# E3 ubiquitin-protein ligase RLIM (RLIM) in Homo sapiens

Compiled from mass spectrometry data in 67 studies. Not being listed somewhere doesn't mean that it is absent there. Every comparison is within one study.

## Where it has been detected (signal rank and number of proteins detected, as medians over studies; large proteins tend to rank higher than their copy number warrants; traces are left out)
- prostate cancer cells — #920 of 2000 (1 study)
- KBM-7 cells — #3000 of 7500 (1 study)
- soleus muscle — #2600 of 5800 (1 study)
- PANC-1 cells — #3700 of 8600 (1 study)
- MD55A3 cells — #3900 of 7700 (1 study)
- MAST109 cells — #4400 of 8700 (1 study)
- HEK293T cells — #4100 of 7600 (3 studies, 3200 to 6700)
- Mast97 cells — #4400 of 8700 (1 study)
- SH-SY5Y cells — #4400 of 8700 (1 study)
- RKO cells — #4100 of 7000 (1 study)
- GSC456 glioblastoma stem cells — #4100 of 7000 (1 study)
- MDA-MB-231-LM2 cells — #3700 of 5600 (1 study)
- KCNR cells — #4700 of 8700 (1 study)
- HEK293 cells — #4200 of 6800 (3 studies, 2500 to 4600)
- HT-29 cells — #4200 of 6800 (1 study)
- A549-ACE2 cells — #4100 of 6300 (1 study)
- embryoid bodies — #4400 of 7200 (1 study)
- Jurkat cells — #4800 of 7700 (1 study)
- Ewing sarcoma cells — #4800 of 7300 (1 study)
- 1321N1 cells — #5800 of 11000 (1 study)
- HAP1 cells — #4900 of 7600 (3 studies, 3200 to 6600)
- U937 cells — #4900 of 7300 (1 study)
- OCI-Ly1 cells — #5100 of 7900 (1 study)
- JJN-3 cells — #5300 of 8400 (1 study)
- U2OS cells — #5100 of 8000 (1 study)
- cultured breast cell line — #4800 of 6900 (1 study)
- HT-1080 cells — #5500 of 8900 (1 study)
- NCI-H929 cells — #5500 of 8500 (1 study)
- HCT116 cells — #6200 of 11000 (1 study)
- SW480 cells — #5400 of 7900 (1 study)
- induced pluripotent stem cells — #5600 of 8400 (2 studies, 4500 to 6700)
- NB1 cells — #5600 of 8300 (2 studies, 4500 to 6700)
- SK-MEL-28 cells — #6400 of 11000 (1 study)
- MDA-MB-468 cells — #6500 of 11000 (1 study)
- T-REx-293 cells — #6100 of 8900 (1 study)
- LS180 cells — #7000 of 11000 (1 study)
- Huh7 cells — #7200 of 11000 (1 study)
- Merkel cell carcinoma xenograft tumor (Homo sapiens with Mus musculus) — #7200 of 11000 (1 study)

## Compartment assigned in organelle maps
- nucleus — Flp-In 293 cells
- nucleus/chromatin — U2OS cells

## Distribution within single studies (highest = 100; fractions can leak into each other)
- HCC1187 cells 100, BT-549 cells 92, HCC1569 cells 85, HCC1954 cells 81, down to LCC2 cells 58

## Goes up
- WEHI-092 (10 µM, 6 h) vs DMSO, in human DLD-1 colorectal cancer cells: 1.6× (n=5)
- WEHI-092 (6 h) vs DMSO, in human DLD-1 colorectal adenocarcinoma cells: 1.6× (n=5)
- MG132 vs DMSO in complete medium, in human HEK293T cells: 2.1× (n=4)
- MG132 vs DMSO in cysteine-free medium, in human HEK293T cells: 1.6× (n=4)
- MG132 (from 2 h after infection) vs no MG132, in vaccinia virus infection at 12 h, in human HFFF-TERT fibroblasts: 2.5× (n=3)
- elesclomol with CuCl2 vs vehicle (DMSO), in human HT-1080 fibrosarcoma cells: 1.4× (n=3)
- 8 uM Bortezomib (4 h) vs untreated, proliferative cells, in human IMR90 lung fibroblasts: 2.1× (n=4)
- 8 uM Bortezomib (4 h) vs untreated, senescent cells, in human IMR90 lung fibroblasts: 2.2× (n=4)
- day 10 of neuronal differentiation vs undifferentiated iPSCs, in human KOLF2.1J iPSCs differentiated into neurons in culture: 2.5× (n=5)
- day 14 of neuronal differentiation vs undifferentiated iPSCs, in human KOLF2.1J iPSCs differentiated into neurons in culture: 4.6× (n=5)
- day 21 of neuronal differentiation vs undifferentiated iPSCs, in human KOLF2.1J iPSCs differentiated into neurons in culture: 3.5× (n=5)
- day 28 of neuronal differentiation vs undifferentiated iPSCs, in human KOLF2.1J iPSCs differentiated into neurons in culture: 4.5× (n=5)
- 100 nM carfilzomib (4 h) vs DMSO, in human OPM2 multiple myeloma cells: 1.3× (n=3)
- 3 nM carfilzomib (16 h) vs DMSO, in human OPM2 multiple myeloma cells: 1.4× (n=3)
- tRNALeu(TAA) transfection vs no tRNA, both with 100 nM camptothecin, in human TOV-112D ovarian cancer cells treated with transfection reagent: 1.6× (n=3)

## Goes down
- gemcitabine (20 nM, 24 h) vs untreated, in human A375 melanoma cells: 1.5× (n=3)
- vemurafenib (24 h) vs untreated, in human A375 melanoma cells: 1.6× (n=3)
- A. baumannii outer membrane vesicles (100 μg/ml, 3 h) vs PBS, in human A549 lung epithelial cells: 2.1× (n=5)
- SARS-CoV-2 infection (24 h) vs uninfected, in human A549-ACE2 cells: 1.9× (n=2)
- covalent PIN1 inhibitor CL41 vs DMSO, in cultured human cells: 1.5× (n=2)
- covalent PIN1 inhibitor CL71 vs DMSO, in cultured human cells: 1.3× (n=2)
- YRDC knockdown vs control knockdown, both in high threonine medium, in human GSC456 glioblastoma stem cells: 2.4× (n=4)
- hypoxia (1% O2, 1 week) vs normoxia (21% O2), in human HEK293 wild-type cells: 1.5× (n=3)
- Inflachromene (5 days) vs untreated, in proliferative early-passage human IMR90 lung fibroblasts: 2.1× (n=3)
- serum starvation (0.01% FBS, 1 day) vs complete medium, in proliferative early-passage human IMR90 lung fibroblasts: 2.1× (n=3)
- day 21 of differentiation vs day 0 iPSCs, in human Ff-I01 iPSCs differentiated into hepatocyte-like cells in 2D culture: 2.1× (n=3)
- differentiation day 1 (24 h) vs proliferating myoblasts (day -1), in immortalized human KM155C25 skeletal muscle satellite cells: 1.4× (n=3)
- differentiation day 4 (96 h) vs proliferating myoblasts (day -1), in immortalized human KM155C25 skeletal muscle satellite cells: 1.5× (n=3)
- palbociclib (7 days) vs DMSO, in serum-containing medium, in human MDA-MB-231 breast cancer cells: 2× (n=2)
- palbociclib (7 days) vs DMSO, serum-free medium for the last 24 h, in human MDA-MB-231 breast cancer cells: 1.9× (n=3)
- vvDD-IL15 vaccinia virus infection vs mock, in human PANC-1 pancreatic carcinoma cells: 1.3× (n=4)
- vvDD-IL2 vaccinia virus infection vs mock, in human PANC-1 pancreatic carcinoma cells: 1.4× (n=4)
- PRLX-93936 (500 nM, 10 h) vs DMSO, in human PANC-1 pancreatic cancer cells: 2.8× (n=3)
- RMC-7977 (168 h) vs DMSO, in human PANC-1 pancreatic cancer cells: 1.6× (n=3)
- 5 uM brequinar (24 h) vs DMSO, in human PaTu-8902 pancreatic cancer cells: 1.5× (n=3)
- 5 uM brequinar (24 h) vs DMSO, in human PaTu-8988T pancreatic cancer cells: 1.6× (n=3)
- day 3 vs day 0 of neuronal induction, 2D culture, in human ReNcell neural stem cells differentiated into neurons: 2× (n=2)
- day 8 vs day 0 of neuronal induction, 2D culture, in human ReNcell neural stem cells differentiated into neurons: 1.9× (n=2)
- day 18 vs day 0 of neuronal induction, 2D culture, in human ReNcell neural stem cells differentiated into neurons: 1.6× (n=2)
- day 18 vs day 0 of neuronal induction, 3D culture, in human ReNcell neural stem cells differentiated into neurons: 1.4× (n=2)
- differentiation for 10 days vs undifferentiated, wild type, in human SH-SY5Y neuroblastoma cells: 2× (n=3)
- DOT1L inhibitor plus EZH2 inhibitor vs DMSO, in human SU-DHL-6 diffuse large B cell lymphoma cells: 1.6× (n=4)

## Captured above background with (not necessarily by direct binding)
- non-hydrolyzable pS65-ubiquitin bait vs empty beads, in affinity enrichments from human HEK293 cell extracts: quantified only in nh-pUb (n=3)
- EPOP C-terminal mutant pull-down vs GFP alone, in anti-FLAG pull-downs from human HEK293 cells stably expressing FLAG-HA-EPOP vs anti-FLAG pull-downs from human HEK293 cells stably expressing FLAG-HA-GFP: quantified only in EPOP Cterm mutant (n=4)
- ubiquitin pull-down vs empty beads, in Strep-Tactin pull-downs from human HEK293T cell lysate: quantified only in ubiquitin (n=3)
- Strep-tagged ubiquitin pull-down vs empty beads, in Strep-Tactin pull-downs from human HEK293T whole cell extract: quantified only in Ub wild type (n=3)
- TurboID-TRIM52 pull-down vs TurboID-EGFP pull-down, both with epoxomicin, in streptavidin pull-downs of biotinylated proteins from human RKO cells expressing TurboID-TRIM52 vs streptavidin pull-downs of biotinylated proteins from human RKO cells expressing TurboID-EGFP: 3.3× (n=3)
- ubiquitin bait vs empty beads, in affinity enrichments from human SH-SY5Y cell extracts: quantified only in Ub (n=3)
- pS65-ubiquitin bait vs empty beads, in affinity enrichments from human SH-SY5Y cell extracts: quantified only in pUb (n=3)
- non-hydrolyzable pS65-ubiquitin bait vs empty beads, in affinity enrichments from human SH-SY5Y cell extracts: quantified only in nh-pUb (n=3)

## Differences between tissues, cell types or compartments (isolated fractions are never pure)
- nucleus vs cytosol, resting cells, in Homo sapiens CD4+ T cells: 2.6× higher (n=3)

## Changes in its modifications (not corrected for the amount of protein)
- S164 phosphorylation (Q9NVW2): 30 min anti-IgM stimulation vs unstimulated, both with DMSO solvent, in human BL-2 Burkitt lymphoma cells: 1.6× higher (n=2)
- S164 phosphorylation (Q9NVW2): okadaic acid vs untreated, in human retinal pigment epithelial cells: 1.6× higher (n=3)
- S164 phosphorylation (Q9NVW2): LB-100 (4 µM, 12 h) vs untreated, in human SW-480 colorectal adenocarcinoma cells: 1.7× higher (n=4)
- S228 phosphorylation (Q9NVW2): SARS-CoV-2 infection (24 h) vs mock, in human A549-ACE2 cells: 2× lower (n=3)
- S228 phosphorylation (Q9NVW2): 10% serum (10 min) vs untreated, in human cardiac myocytes (HCM) in culture: 1.6× lower (n=4)
- S228 and/or S230 phosphorylation (Q9NVW2): 10 µM L41 (72 h) vs untreated, in human U251 glioblastoma cells: 1.5× lower (n=4)
- S228 and/or S230 phosphorylation (Q9NVW2): 10 µM ALGERNON (72 h) vs untreated, in human U251 glioblastoma cells: 1.6× lower (n=4)
- S230 phosphorylation (Q9NVW2): SARS-CoV-2 infection (24 h) vs mock, in human A549-ACE2 cells: 2× lower (n=3)
- S230 phosphorylation (Q9NVW2): DYRK1B-SFB overexpression (doxycycline, 36 h) vs DYRK1B control line, in human RPE1 epithelial cells: 1.5× higher (n=2)
- S276 phosphorylation (Q9NVW2): 30 min anti-IgM stimulation vs unstimulated, both with DMSO solvent, in human BL-2 Burkitt lymphoma cells: 1.4× higher (n=2)
- S347 phosphorylation (Q9NVW2): DYRK1B-SFB overexpression (doxycycline, 36 h) vs DYRK1B control line, in human RPE1 epithelial cells: 1.5× higher (n=2)
- T349 phosphorylation (Q9NVW2): 30 min anti-IgM stimulation vs unstimulated, both with DMSO solvent, in human BL-2 Burkitt lymphoma cells: 1.4× lower (n=2)
- T349 phosphorylation (Q9NVW2): DYRK1B-SFB overexpression (doxycycline, 36 h) vs DYRK1B control line, in human RPE1 epithelial cells: 1.3× higher (n=2)